== Hsp90α-knockout HEK293T cells after four days at 39 °C compared with 37 °C [1-371 of 1858] ==

HEK293T cells lacking the inducible cytosolic chaperone Hsp90α (HSP90AA1 knocked out by CRISPR/Cas9) were kept at 39 °C for four days and compared with the same cells at 37 °C. These knockout cells still mount a heat shock response through HSF1, but they cope poorly with prolonged mild heat.

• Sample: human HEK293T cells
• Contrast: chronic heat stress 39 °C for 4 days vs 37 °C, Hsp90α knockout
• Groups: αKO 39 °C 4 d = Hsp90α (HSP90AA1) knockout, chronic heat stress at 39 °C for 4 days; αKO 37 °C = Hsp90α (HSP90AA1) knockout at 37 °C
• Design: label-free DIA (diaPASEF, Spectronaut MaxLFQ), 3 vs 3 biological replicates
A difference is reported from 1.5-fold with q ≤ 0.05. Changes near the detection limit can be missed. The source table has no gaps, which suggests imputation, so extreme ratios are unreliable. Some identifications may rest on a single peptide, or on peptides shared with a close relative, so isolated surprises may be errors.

Of 7943 proteins tested, 854 were higher and 1004 lower in “αKO 39 °C 4 d” than in “αKO 37 °C”.

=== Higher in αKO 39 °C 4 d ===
gene_name	fold_change	replicates_agreeing
ACTA2	17x	3/3
CDKN1A	12x	3/3
S100A1	8.4x	3/3
PABIR2	8.1x	3/3
DUSP14	7.3x	3/3
ATF6B	6.9x	3/3
CBX3	6.3x	3/3
TMEM35A	5.9x	3/3
LGALS1	5.8x	3/3
CD70	5.7x	3/3
ANXA1	5.7x	3/3
CLU	5.4x	3/3
SMIM8	5.3x	3/3
POLD4	5.3x	3/3
SCAMP5	5x	3/3
DHRS2	4.9x	3/3
MANBA	4.8x	3/3
APOE	4.7x	3/3
SLC12A4	4.6x	3/3
SPATA18	4.6x	3/3
GGT3P/GGT1	4.4x	3/3
CCNDBP1	4.2x	3/3
HSPB1	4.2x	3/3
TROAP	4.2x	3/3
TNFRSF10B	4x	3/3
DNAJB4	3.9x	3/3
LAMB2	3.8x	3/3
LGALS3BP	3.8x	3/3
SERPINH1	3.8x	3/3
ENSEMBL:ENSBTAP00000024146	3.8x	3/3
PBXIP1	3.7x	3/3
ARAP3	3.7x	3/3
TPP1	3.7x	3/3
SLIT2	3.7x	3/3
ZNF608	3.7x	3/3
CA5B	3.7x	3/3
RRM2B	3.7x	3/3
BAX	3.6x	3/3
HIDE1	3.6x	3/3
PCLAF	3.6x	3/3
FSTL1	3.6x	3/3
TSPYL2	3.5x	3/3
COL6A2	3.5x	3/3
SYNM	3.5x	3/3
TMT1A	3.5x	3/3
PARP4	3.4x	3/3
PRKAR1A	3.4x	3/3
ABHD4	3.4x	3/3
DCUN1D3	3.4x	3/3
LMCD1	3.4x	3/3
EIF4A2	3.3x	3/3
HPSE	3.3x	3/3
CRELD1	3.3x	3/3
MAN2B2	3.3x	3/3
HMGN3	3.2x	3/3
SERINC1	3.2x	3/3
GTF3C6	3.2x	3/3
CAP2	3.2x	3/3
GALNS	3.2x	3/3
RECK	3.2x	3/3
PHPT1	3.1x	3/3
CKM	3.1x	3/3
SPATA33	3.1x	3/3
DNAJB2	3.1x	3/3
SPARC	3x	3/3
TYMP	3x	3/3
SULT1A1	3x	3/3
LIMCH1	3x	3/3
RTN1	3x	3/3
CCPG1	3x	3/3
POFUT2	3x	3/3
DNAJB9	3x	3/3
MFGE8	3x	3/3
SH3BGRL3	3x	3/3
CNPY4	2.9x	3/3
IRAK4	2.9x	3/3
COL4A6	2.9x	3/3
TMEM258	2.9x	3/3
GM2A	2.8x	3/3
ZFTRAF1	2.8x	3/3
FBLN1	2.8x	3/3
ATF6	2.8x	3/3
ENSEMBL:ENSBTAP00000034412	2.8x	3/3
IKBIP	2.8x	3/3
RAB9B	2.8x	3/3
NES	2.8x	3/3
CYP2U1	2.8x	3/3
RHOC	2.8x	3/3
SGCB	2.8x	3/3
KREMEN1	2.8x	3/3
SLC25A23	2.8x	3/3
ARSA	2.8x	3/3
GAS1	2.8x	3/3
CCM2	2.8x	3/3
AKAP11	2.7x	3/3
HLA-DRB1	2.7x	3/3
SDF2	2.7x	3/3
MFSD5	2.7x	3/3
APOL2	2.7x	3/3
CLSTN3	2.7x	3/3
HSBP1	2.7x	3/3
ZNF503	2.7x	3/3
CHMP6	2.7x	3/3
SQSTM1	2.7x	3/3
COL2A1	2.7x	3/3
LPP	2.7x	3/3
KAT2B	2.7x	3/3
TRIOBP	2.7x	3/3
AJUBA	2.6x	3/3
FDXR	2.6x	3/3
OPTN	2.6x	3/3
ADAM22	2.6x	3/3
TMBIM6	2.6x	3/3
FRS2	2.6x	3/3
FAS	2.6x	3/3
FAM114A1	2.6x	3/3
KRT18	2.6x	3/3
SMTN	2.6x	3/3
ACTN4	2.6x	3/3
TPM1	2.6x	3/3
HOXA5	2.6x	3/3
P4HA2	2.6x	3/3
SDSL	2.5x	3/3
RBP1	2.5x	3/3
NEU1	2.5x	3/3
ZNF770	2.5x	3/3
HSD17B11	2.5x	3/3
GDI1	2.5x	3/3
MAGED4	2.5x	3/3
UBE3B	2.5x	3/3
SLC26A11	2.5x	3/3
ARSB	2.5x	3/3
NMRK1	2.5x	3/3
SIAE	2.5x	3/3
ICAM5	2.5x	3/3
CNPY3	2.5x	3/3
CALCOCO1	2.5x	3/3
KRT8	2.5x	3/3
FOXA1	2.5x	3/3
CDT1	2.5x	3/3
CSRP2	2.5x	3/3
MAN2A2	2.4x	3/3
POMGNT1	2.4x	3/3
GSDME	2.4x	3/3
SLC12A6	2.4x	3/3
MSX2	2.4x	3/3
NIPA1	2.4x	3/3
BTN2A1	2.4x	3/3
MYEF2	2.4x	3/3
MMP24OS	2.4x	3/3
CYBRD1	2.4x	3/3
FOXP2	2.4x	3/3
MAGED2	2.4x	3/3
GLI2	2.4x	3/3
TCP11L1	2.4x	3/3
CALCOCO2	2.4x	3/3
PIK3CB	2.4x	3/3
PRAF2	2.4x	3/3
C6orf47	2.4x	3/3
CTBS	2.4x	3/3
MAPK7	2.4x	3/3
UBE2H	2.4x	3/3
TSPYL1	2.4x	3/3
SLC2A10	2.4x	3/3
GGT7	2.3x	3/3
ATP9A	2.3x	3/3
SLF1	2.3x	3/3
NAIF1	2.3x	3/3
ARMC7	2.3x	3/3
PRAME	2.3x	3/3
SLC25A42	2.3x	3/3
ICE1	2.3x	3/3
DYNC1LI2	2.3x	3/3
SLC41A3	2.3x	3/3
P4HA1	2.3x	3/3
ACSF2	2.3x	3/3
UBL5	2.3x	3/3
MAF	2.3x	3/3
FUOM	2.3x	3/3
GSN	2.3x	3/3
PNPLA6	2.3x	3/3
DNAJB1	2.3x	3/3
MIB2	2.3x	3/3
CHMP4A	2.3x	3/3
SMPD1	2.3x	3/3

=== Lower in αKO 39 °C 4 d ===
gene	fold_change	replicates_agreeing
RBM3	11x	3/3
ENDOG	9.7x	3/3
SETD4	8x	3/3
SLC7A11	7.8x	3/3
POLR2F	7.5x	3/3
EXOG	7x	3/3
ARID4A	6.3x	3/3
DCAF16	5.9x	3/3
FBXO46	5.6x	3/3
DPYS	5.5x	3/3
ALDH1L2	5.5x	3/3
CDO1	5.4x	3/3
ZNF444	5.3x	3/3
FAR2	5.2x	3/3
DOC2A	5.2x	3/3
SLC43A1	5.1x	3/3
AMOT	5.1x	3/3
TET2	5.1x	3/3
MID1IP1	5.1x	3/3
RLIG1	5.1x	3/3
CENPX	5x	3/3
ASNS	4.9x	3/3
ASIC1	4.9x	3/3
H2BC20P/H2BC19P	4.7x	3/3
DDX51	4.6x	3/3
RPS6KA4	4.6x	3/3
ACAD8	4.3x	3/3
DYNC2H1	4.2x	3/3
GFOD2	4.2x	3/3
DPH2	4.2x	3/3
UQCC3	4.1x	3/3
NUDT6	4x	3/3
NOA1	4x	3/3
CAMKV	4x	3/3
STON2	3.9x	3/3
VCAN	3.9x	3/3
DYNC2I1	3.9x	3/3
URB2	3.9x	3/3
CHDH	3.8x	3/3
ZNF595/ZNF519	3.7x	3/3
ALX1	3.7x	3/3
HSD11B2	3.7x	3/3
TP53	3.7x	3/3
EIF4EBP1	3.7x	3/3
DHFR	3.7x	3/3
DPH1	3.6x	3/3
EEF2KMT	3.6x	3/3
BCAT1	3.5x	3/3
MYO19	3.5x	3/3
DDX11	3.5x	3/3
ATRIP	3.5x	3/3
PUS7	3.4x	3/3
SOX21	3.4x	3/3
SNCB	3.4x	3/3
NCR3LG1	3.4x	3/3
FASTKD3	3.3x	3/3
CTH	3.3x	3/3
FSAF1	3.3x	3/3
CDKN2AIPNL	3.3x	3/3
CCT6B	3.3x	3/3
SCD	3.3x	3/3
GPBP1L1	3.2x	3/3
SLC38A1	3.2x	3/3
HACL1	3.2x	3/3
DDX19B	3.2x	3/3
PRMT9	3.2x	3/3
SLC1A5	3.2x	3/3
ITFG2	3.1x	3/3
TXNRD3	3.1x	3/3
SLC6A15	3.1x	3/3
YTHDC2	3x	3/3
MTHFD1L	3x	3/3
NOB1	3x	3/3
ZFYVE26	2.9x	3/3
ATR	2.9x	3/3
NT5C	2.9x	3/3
GNL3	2.9x	3/3
HMGCS1	2.9x	3/3
NMRAL1	2.9x	3/3
ERAL1	2.9x	3/3
SLC7A5	2.9x	3/3
LOC102724159	2.9x	3/3
DYNC2LI1	2.8x	3/3
C18orf21	2.8x	3/3
SYT2	2.8x	3/3
DUSP9	2.8x	3/3
URB1	2.8x	3/3
FAR1	2.8x	3/3
EEF1AKMT4	2.8x	3/3
FSCN1	2.7x	3/3
C8orf33	2.7x	3/3
ALKBH8	2.7x	3/3
RHOT2	2.7x	3/3
RNF126	2.7x	3/3
NEK4	2.7x	3/3
METTL2B	2.7x	3/3
IFRD2	2.7x	3/3
NFKBIL1	2.7x	3/3
CRABP2	2.7x	3/3
RABEPK	2.7x	3/3
PAK1IP1	2.7x	3/3
GLUL	2.7x	3/3
ESRRG	2.7x	3/3
FARP2	2.6x	3/3
WRN	2.6x	3/3
NEFM	2.6x	3/3
ATM	2.6x	3/3
GPATCH4	2.6x	3/3
GTPBP10	2.6x	3/3
PTMA	2.6x	3/3
LAMA1	2.6x	3/3
PRMT3	2.6x	3/3
TSR1	2.6x	3/3
NEU3	2.6x	3/3
UTP20	2.6x	3/3
R3HDM4	2.6x	3/3
MTERF3	2.6x	3/3
BCL2L12	2.6x	3/3
YAE1	2.6x	3/3
HSPG2	2.6x	3/3
RADX	2.5x	3/3
LENG9	2.5x	3/3
MYBBP1A	2.5x	3/3
SLC3A2	2.5x	3/3
HK2	2.5x	3/3
POLR3G	2.5x	3/3
DDX21	2.5x	3/3
EMG1	2.5x	3/3
EIF4G3	2.5x	3/3
ZFAND1	2.5x	3/3
TTC27	2.5x	3/3
MTHFD2	2.5x	3/3
SLC7A1	2.5x	3/3
RRP12	2.5x	3/3
ZNHIT2	2.5x	3/3
DIMT1	2.5x	3/3
UTP14A	2.5x	3/3
PDK1	2.5x	3/3
SLX9	2.5x	3/3
ADAT3	2.5x	3/3
NADK	2.4x	3/3
SETMAR	2.4x	3/3
RTN4IP1	2.4x	3/3
ANKRD16	2.4x	3/3
EOLA1/EOLA2	2.4x	3/3
GNG4	2.4x	3/3
TRIT1	2.4x	3/3
SPRTN	2.4x	3/3
CTU1	2.4x	3/3
TRIM27	2.4x	3/3
NOP14	2.4x	3/3
DDX11L8	2.4x	3/3
PPAN	2.4x	3/3
SRM	2.4x	3/3
CYP51A1	2.4x	3/3
CLUH	2.4x	3/3
NOC3L	2.4x	3/3
MDN1	2.4x	3/3
NLN	2.4x	3/3
BBS7	2.4x	3/3
CARMIL2	2.4x	3/3
DYNC2I2	2.4x	3/3
ASMTL	2.4x	3/3
FASN	2.4x	3/3
RPS19BP1	2.4x	3/3
EEF2K	2.4x	3/3
LIG1	2.4x	3/3
PSAT1	2.4x	3/3
OR5AC2	2.4x	3/3
NOC4L	2.4x	3/3
HMOX1	2.3x	3/3
SELENOS	2.3x	3/3
NOL12	2.3x	3/3
TRIM65	2.3x	3/3
SLC25A32	2.3x	3/3
SQLE	2.3x	3/3
ALKBH3	2.3x	3/3
FPGS	2.3x	3/3
RNF10	2.3x	3/3
PKM	2.3x	3/3
ATAD5	2.3x	3/3
ESPL1	2.3x	3/3
SURF6	2.3x	3/3
TSEN2	2.3x	3/3
XRN2	2.3x	3/3
EARS2	2.3x	3/3

Smooth-muscle actin ACTA2 and the cell-cycle inhibitor CDKN1A show the largest increases. They are joined by the chaperones HSPB1, DNAJB4 and clusterin. The cold-inducible RBM3 falls, along with ATF4-driven amino acid proteins (SLC7A11, ASNS, ALDH1L2) and several ribosome-biogenesis factors (UTP14A, UTP18, KRR1).